MFGE8, Lactadherin in Homo sapiens [Q08431] (entries 1 to 236 of 946)

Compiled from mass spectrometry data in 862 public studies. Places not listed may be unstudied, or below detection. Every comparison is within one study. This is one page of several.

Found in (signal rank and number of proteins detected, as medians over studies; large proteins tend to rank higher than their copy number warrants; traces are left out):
• outer annulus fibrosus [rank 31 of 1500 (1 study)]
• cartilage [rank 21 of 620 (1 study)]
• cartilage chondrocytes [rank 56 of 3100 (1 study)]
• carotid artery [rank 36 of 1200 (2 studies, 21 to 50)]
• induced hepatocytes [rank 78 of 5900 (1 study)]
• arterial media [rank 28 of 670 (1 study)]
• intervertebral disc [rank 32 of 750 (2 studies, 23 to 42)]
• occipital artery [rank 77 of 4200 (1 study)]
• articular cartilage [rank 30 of 630 (3 studies, 18 to 64)]
• thoracic aorta [rank 100 of 6800 (1 study)]
• breast milk [rank 31 of 460 (1 study)]
• temporal artery [rank 94 of 4200 (1 study)]
• femoral artery [rank 93 of 3600 (1 study)]
• carotid atherosclerotic plaque [rank 88 of 3000 (2 studies, 79 to 98)]
• articular cartilage deep zone [rank 17 of 99 (1 study)]
• NP/inner annulus fibrosus [rank 54 of 990 (1 study)]
• nucleus pulposus [rank 40 of 450 (2 studies, 36 to 43)]
• 3D bone model [rank 110 of 3300 (1 study)]
• aortic valve [rank 130 of 3800 (1 study)]
• inner annulus fibrosus [rank 67 of 970 (1 study)]
• articular cartilage middle zone [rank 24 of 110 (1 study)]
• osteoblasts [rank 230 of 7100 (1 study)]
• Ewing sarcoma cells [rank 250 of 7300 (1 study)]
• muscle-tendon tissue [rank 170 of 3000 (1 study)]
• mitral valve [rank 140 of 1900 (2 studies, 110 to 170)]
• annulus fibrosus [rank 33 of 100 (1 study)]
• intervertebral disc (Homo sapiens with Mycobacterium tuberculosis) [rank 120 of 1400 (1 study)]
• articular cartilage superficial zone [rank 41 of 120 (1 study)]
• cardiac organoids [rank 280 of 5200 (2 studies, 250 to 320)]
• hepatocyte-like cells [rank 230 of 3300 (1 study)]
• retinal pigment epithelium [rank 340 of 7100 (1 study)]
• feces [rank 100 of 610 (1 study)]
• lens capsule [rank 110 of 680 (2 studies)]
• articular chondrocytes [rank 270 of 4000 (2 studies, 85 to 460)]
• palmar fascia [rank 58 of 160 (1 study)]
• CaOV3 cells [rank 350 of 5000 (1 study)]
• endometrial stromal cells [rank 180 of 1300 (1 study)]
• coronary artery [rank 160 of 880 (1 study)]
• inner limiting membrane [rank 140 of 670 (1 study)]
• valve interstitial cells [rank 510 of 7600 (1 study)]
• bile duct [rank 400 of 4600 (1 study)]
• meninges [rank 310 of 2800 (2 studies, 100 to 520)]
• iPSC-derived cardiomyocyte differentiation culture [rank 400 of 4400 (1 study)]
• epiretinal membrane [rank 210 of 1200 (1 study)]
• HFFF2 cells (Homo sapiens with Human betaherpesvirus 5) [rank 520 of 6800 (1 study)]
• anterior lens capsule [rank 500 of 5500 (1 study)]
• abdominal aorta [rank 170 of 600 (1 study)]
• stem cell-derived cerebral organoids [rank 520 of 5600 (1 study)]
• iPSC-derived cardiac cells [rank 630 of 6800 (1 study)]
• hepatic progenitor cells [rank 440 of 3400 (1 study)]
• astrocytes [rank 530 of 4800 (2 studies, 400 to 660)]
• iPSC-derived podocytes [rank 450 of 3400 (1 study)]
• HFFF2 cells [rank 640 of 6700 (1 study)]
• WI-38 cells [rank 390 of 2500 (1 study)]
• mesangial cells [rank 650 of 6800 (1 study)]
• myospheres [rank 390 of 2500 (1 study)]
• bone marrow stromal cells [rank 420 of 2800 (2 studies, 260 to 570)]
• intracranial artery [rank 170 of 420 (1 study)]
• IMR-90 cells [rank 700 of 7500 (1 study)]
• HFF-1 cells (Homo sapiens with Monkeypox virus) [rank 460 of 3000 (1 study)]
• differentiated neural progenitor cells [rank 640 of 5900 (1 study)]
• heart [rank 510 of 3500 (4 studies, 260 to 800)]
• stem cell-derived cardiomyocyte aggregates [rank 550 of 4000 (1 study)]
• diffuse intrinsic pontine glioma cells [rank 450 of 2600 (1 study)]
• left atrium [rank 680 of 5300 (1 study)]
• iPSC-derived midbrain progenitor cells [rank 790 of 6700 (1 study)]
• liver spheroids [rank 750 of 5900 (1 study)]
• HFFF-TERT fibroblasts (Homo sapiens with Human betaherpesvirus 5) [rank 840 of 7000 (2 studies, 620 to 1100)]
• lentoid bodies [rank 940 of 8700 (1 study)]
• cortex-derived Silk-Ovarioids [rank 240 of 580 (1 study)]
• pericytes (Homo sapiens with Human immunodeficiency virus 1 with Severe acute respiratory syndrome coronavirus 2) [rank 830 of 6500 (1 study)]
• pericytes [rank 830 of 6500 (1 study)]
• NT2-D1 cells [rank 720 of 4800 (1 study)]
• D283 Med cells [rank 1000 of 9600 (1 study)]
• brown adipocytes [rank 580 of 3100 (1 study)]
• MRC-5 cells (Homo sapiens with Simian adenovirus Y25 with Severe acute respiratory syndrome coronavirus 2) [rank 820 of 5900 (1 study)]
• induced pluripotent stem cells [rank 910 of 7300 (18 studies, middle half 610 to 1400)]
• placenta barrier model [rank 900 of 7000 (1 study)]
• skull bone marrow [rank 710 of 4300 (1 study)]
• Panc-1 cells [rank 830 of 5900 (7 studies, 370 to 2600)]
• iris [rank 570 of 2800 (1 study)]
• pericytes (Homo sapiens with Severe acute respiratory syndrome coronavirus 2) [rank 900 of 6500 (1 study)]
• cardiac microtissue [rank 650 of 3300 (1 study)]
• tear fluid [rank 590 of 2700 (6 studies, 240 to 1200)]
• uterosacral ligament [rank 340 of 870 (1 study)]
• SGBS preadipocytes [rank 590 of 2600 (1 study)]
• skull [rank 750 of 4200 (2 studies, 400 to 1100)]
• iPS cells [rank 670 of 3400 (5 studies, 360 to 2100)]
• glomerulus [rank 620 of 2700 (2 studies, 260 to 980)]
• SK-MEL-28 cells [rank 1000 of 7000 (2 studies, 440 to 1600)]
• interventricular septum [rank 890 of 5400 (1 study)]
• paraganglioma [rank 720 of 3500 (1 study)]
• MRC-5 cells [rank 730 of 3600 (2 studies, 570 to 890)]
• lung fibroblasts on scaffold [rank 240 of 390 (1 study)]
• iPSC-derived retinal pigment epithelium [rank 1100 of 7600 (1 study)]
• Tig120 fibroblasts [rank 730 of 3500 (1 study)]
• pancreatic tumor stroma [rank 550 of 1900 (1 study)]
• hepatic stellate cells [rank 1000 of 6400 (1 study)]
• astrocytes (Homo sapiens with Severe acute respiratory syndrome coronavirus 2) [rank 970 of 5600 (1 study)]
• medulla-derived Silk-Ovarioids [rank 320 of 580 (1 study)]
• DKFZ-BT66 cells [rank 990 of 5700 (1 study)]
• bone marrow mesenchymal stromal cells [rank 920 of 4800 (2 studies, 690 to 1200)]
• iPSC-derived cardiomyocytes [rank 940 of 4600 (8 studies, middle half 620 to 1500)]
• dermal fibroblasts [rank 1000 of 5300 (10 studies, middle half 670 to 2000)]
• fibroblasts (Homo sapiens with Human betaherpesvirus 5) [rank 1200 of 6900 (1 study)]
• menstrual blood-derived mesenchymal stem cells [rank 500 of 1300 (1 study)]
• thyroid gland [rank 920 of 4100 (2 studies, 690 to 1100)]
• astrocytes (Homo sapiens with Human immunodeficiency virus 1 with Severe acute respiratory syndrome coronavirus 2) [rank 1100 of 5600 (1 study)]
• adipocytes [rank 810 of 3000 (1 study)]
• BJ fibroblasts [rank 740 of 2500 (1 study)]
• brainstem organoids [rank 810 of 3000 (1 study)]
• olfactory mucosa [rank 860 of 3300 (1 study)]
• intestinal organoid monolayers (Homo sapiens with microbial community) [rank 1200 of 6300 (1 study)]
• gingival fibroblasts (Homo sapiens with Human alphaherpesvirus 1) [rank 1100 of 5200 (1 study)]
• sperm [rank 860 of 3300 (8 studies, middle half 640 to 980)]
• dental pulp stem cells [rank 1000 of 4400 (1 study)]
• cerebral organoids [rank 1100 of 5400 (7 studies, 450 to 2500)]
• bronchoalveolar lavage fluid [rank 1000 of 4600 (1 study)]
• left ventricle [rank 1100 of 5000 (5 studies, 990 to 1400)]
• iPSC-derived astrocytes [rank 1300 of 6800 (4 studies, 460 to 2800)]
• embryonic stem cells [rank 1300 of 7100 (6 studies, 320 to 2600)]
• fibroblasts (Homo sapiens with human cytomegalovirus) [rank 1300 of 6600 (1 study)]
• ovarian carcinoma [rank 1100 of 4400 (1 study)]
• cholangiocytes [rank 1400 of 7500 (1 study)]
• colorectal cancer organoids [rank 1300 of 6400 (1 study)]
• iPSC-derived endothelial cells [rank 1300 of 6700 (1 study)]
• semen [rank 570 of 1300 (2 studies, 400 to 740)]
• pancreatic duct-like organoids [rank 1200 of 5200 (2 studies, 340 to 2000)]
• cerebrospinal fluid [rank 530 of 1100 (12 studies, middle half 430 to 600)]
• myotubes [rank 990 of 3700 (2 studies, 920 to 1100)]
• LM2 cells [rank 1400 of 7400 (1 study)]
• metastatic pancreatic ductal adenocarcinoma tumor [rank 1400 of 7000 (1 study)]
• iPSC-derived cardioids [rank 1100 of 4600 (1 study)]
• patient-derived tumoroids [rank 1300 of 6600 (1 study)]
• amniotic fluid [rank 690 of 1700 (2 studies, 640 to 740)]
• H9 embryonic stem cells [rank 1100 of 4600 (1 study)]
• bronchial epithelial cells (Homo sapiens with Severe acute respiratory syndrome-related coronavirus) [rank 1200 of 5400 (1 study)]
• sonicate fluid [rank 890 of 2700 (1 study)]
• SaOS-2 cells [rank 1300 of 5400 (2 studies, 130 to 2400)]
• cardiac fibroblasts [rank 980 of 3200 (2 studies, 420 to 1500)]
• pancreatic tumor [rank 1300 of 5100 (4 studies, 1100 to 1400)]
• coronary artery smooth muscle cells [rank 1100 of 3800 (1 study)]
• seminal plasma [rank 500 of 780 (1 study)]
• midbrain organoids [rank 1200 of 4400 (2 studies, 890 to 1500)]
• bronchial epithelial cells (Homo sapiens with Severe acute respiratory syndrome coronavirus 2) [rank 1300 of 5400 (1 study)]
• aqueous humor [rank 710 of 1500 (2 studies, 450 to 970)]
• DKFZ-BT40 cells [rank 1400 of 5600 (1 study)]
• heart left ventricle [rank 1200 of 4300 (4 studies, 900 to 1600)]
• breast tumor [rank 1000 of 2900 (3 studies, 560 to 3600)]
• sural nerve [rank 570 of 920 (1 study)]
• left ventricle myocardium [rank 980 of 2700 (2 studies, 710 to 1200)]
• glomeruli [rank 1200 of 3800 (2 studies, 760 to 1600)]
• pleura [rank 1400 of 5500 (1 study)]
• mesenchymal stem cells [rank 1100 of 3300 (3 studies, 690 to 1900)]
• synovial fibroblasts [rank 1500 of 6000 (1 study)]
• fibroblasts [rank 1500 of 5700 (6 studies, 530 to 2000)]
• substantia nigra [rank 1400 of 5200 (1 study)]
• skin fibroblasts [rank 1300 of 4400 (5 studies, 920 to 2500)]
• Caki-2 cells [rank 1100 of 3300 (1 study)]
• cultured adipocytes [rank 1600 of 6000 (1 study)]
• iPSC-derived skeletal muscle cells [rank 700 of 1200 (1 study)]
• fibroblastic foci [rank 1100 of 2700 (1 study)]
• lung [rank 1600 of 5800 (5 studies, 490 to 3100)]
• podocytes [rank 1000 of 2400 (1 study)]
• meningioma [rank 680 of 1100 (1 study)]
• skin [rank 1200 of 3600 (8 studies, middle half 920 to 2000)]
• HFF-1 cells [rank 1400 of 4700 (4 studies, 560 to 2300)]
• myocardium [rank 1100 of 2800 (1 study)]
• amnion [rank 970 of 2100 (1 study)]
• LX-2 cells [rank 1800 of 7300 (2 studies, 910 to 2700)]
• right atrial appendage [rank 1400 of 3900 (1 study)]
• epidermis of skin equivalent [rank 1300 of 3700 (1 study)]
• 3D intestinal model [rank 720 of 1100 (1 study)]
• AMO-1 cells [rank 1600 of 5300 (1 study)]
• aortic smooth muscle cells [rank 1600 of 5300 (1 study)]
• HFF-1 cells (Homo sapiens with Human betaherpesvirus 5) [rank 1600 of 5100 (1 study)]
• breast [rank 1700 of 5900 (3 studies, 1500 to 2400)]
• granulosa cells [rank 1400 of 4000 (4 studies, 1000 to 2400)]
• endothelial cells [rank 1500 of 4300 (1 study)]
• tear fluid and conjunctival cells [rank 760 of 1100 (1 study)]
• appendix [rank 1000 of 2000 (1 study)]
• visceral adipose tissue [rank 1200 of 2500 (1 study)]
• trigeminal ganglion [rank 1100 of 2300 (1 study)]
• SK-MEL-239 cells [rank 1600 of 4700 (1 study)]
• HFE145 cells [rank 1100 of 2400 (1 study)]
• tumor pericytes [rank 1800 of 5600 (1 study)]
• HCT-15 cells [rank 1800 of 5400 (1 study)]
• thyroid [rank 1100 of 1900 (2 studies, 830 to 1300)]
• fibroblasts (Homo sapiens with Murine respirovirus) [rank 2100 of 7300 (1 study)]
• liver metastasis [rank 2000 of 7000 (1 study)]
• melanoma [rank 2100 of 7300 (3 studies, 1800 to 4000)]
• organotypic epidermis [rank 2000 of 6700 (1 study)]
• bone marrow mesenchymal stem cells [rank 1300 of 2900 (2 studies, 220 to 2400)]
• COR-L24 cells [rank 2300 of 8500 (1 study)]
• HFF cells infected with parasites (Toxoplasma gondii with Homo sapiens) [rank 1600 of 4000 (1 study)]
• choroid plexus organoids [rank 2000 of 6300 (1 study)]
• alveolar type 2 epithelial cells [rank 1300 of 2600 (1 study)]
• pancreas [rank 1700 of 4500 (3 studies, 970 to 2200)]
• white matter [rank 2100 of 6900 (1 study)]
• urine [rank 960 of 1400 (2 studies, 610 to 1300)]
• HepaRG cells [rank 1200 of 2200 (3 studies, 650 to 1300)]
• glioblastoma [rank 2000 of 6400 (3 studies, 1200 to 2900)]
• right atrium [rank 1800 of 5200 (2 studies, 1400 to 2300)]
• KURAMOCHI cells [rank 1800 of 5100 (1 study)]
• pancreatic stroma [rank 1900 of 5300 (1 study)]
• bronchial epithelial cells [rank 1700 of 4600 (2 studies, 1000 to 2400)]
• kidney tubulointerstitium [rank 2100 of 6800 (1 study)]
• telencephalic organoids [rank 2000 of 5900 (1 study)]
• kidney [rank 1500 of 3600 (6 studies, 1000 to 2000)]
• K029A cells [rank 2100 of 6600 (1 study)]
• HFFF-TERT fibroblasts [rank 2200 of 6900 (2 studies, 1500 to 2800)]
• A-498 cells [rank 1500 of 3300 (1 study)]
• OKF6/TERT1 cells [rank 1700 of 4100 (1 study)]
• OVSAHO cells [rank 1900 of 5000 (1 study)]
• RD cells (Homo sapiens with Enterovirus A71) [rank 1400 of 2600 (1 study)]
• MFM223 and MDA-MB-231 cells [rank 2200 of 6900 (1 study)]
• HFFF-TERT fibroblasts (Homo sapiens with Vaccinia virus) [rank 2200 of 6900 (2 studies, 1600 to 2900)]
• foreskin fibroblasts [rank 1500 of 3000 (3 studies, 320 to 2200)]
• OV231 cells [rank 2300 of 7200 (1 study)]
• BT-549 cells [rank 2300 of 7200 (2 studies)]
• seminal vesicle [rank 1200 of 1800 (1 study)]
• PEO1 cells [rank 2200 of 6300 (1 study)]
• gastric tumor tissue immune cells [rank 1100 of 1600 (1 study)]
• bone marrow mesenchymal progenitor cells [rank 1600 of 3500 (1 study)]
• esophagus [rank 1700 of 3800 (2 studies, 680 to 2700)]
• hTERT-BJ-5ta fibroblasts [rank 1300 of 2300 (1 study)]
• N/TERT-1 keratinocytes [rank 2300 of 6900 (1 study)]
• IGROV1 cells [rank 2000 of 5200 (1 study)]
• kidney tubular epithelial cells [rank 2700 of 9200 (1 study)]
• cancer-associated fibroblasts [rank 2300 of 6700 (2 studies, 2000 to 2600)]
• low-grade serous ovarian carcinoma cell lines [rank 2100 of 5500 (1 study)]
• craniopharyngioma [rank 1700 of 3600 (1 study)]
• PeTa cells [rank 1700 of 3700 (1 study)]
• UPMM2 cells [rank 1600 of 3000 (1 study)]
• induced neurons [rank 2400 of 6700 (4 studies, 1900 to 2900)]
• ChiPS4 cells [rank 1800 of 3900 (1 study)]